Title: Rhomboid-like protease (PF3D7_1114100.2) in Plasmodium falciparum [A0A143ZYK6]

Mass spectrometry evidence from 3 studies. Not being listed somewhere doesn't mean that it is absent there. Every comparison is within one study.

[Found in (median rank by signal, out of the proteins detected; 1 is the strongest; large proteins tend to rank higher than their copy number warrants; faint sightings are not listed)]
* asexual blood stage (Plasmodium falciparum with Homo sapiens) [rank 1400 of 5900 (1 study)]
* cultured cells [rank 2000 of 3800 (2 studies, 1800 to 2300)]
* gametocytes [rank 2200 of 4300 (1 study)]